## HexCer 19:1;O2/24:1

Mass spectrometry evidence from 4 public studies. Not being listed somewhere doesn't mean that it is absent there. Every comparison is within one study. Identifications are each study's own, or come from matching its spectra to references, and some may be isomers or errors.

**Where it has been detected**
medulla (Mus musculus): 2 studies
pons (Mus musculus): 2 studies
thalamus (Mus musculus): 2 studies
skeletal muscle (Danio rerio): 1 study
cerebral cortex (Mus musculus): 1 study
cerebellum (Mus musculus): 1 study
hippocampus (Mus musculus): 1 study
hypothalamus (Mus musculus): 1 study
midbrain (Mus musculus): 1 study
olfactory bulb (Mus musculus): 1 study
basal ganglia (Mus musculus): 1 study
mPDAC1 cells (Mus musculus): 1 study
pancreatic cancer cells (Mus musculus): 1 study

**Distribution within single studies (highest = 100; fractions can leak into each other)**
Mus musculus: medulla 100, pons 90, thalamus 85, midbrain 59, down to olfactory bulb 15

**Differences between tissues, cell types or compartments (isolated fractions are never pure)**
cerebellum vs cerebral cortex — brain regions of 92-week-old wild-type C57BL/6N mice — 1.6-fold higher (n=16)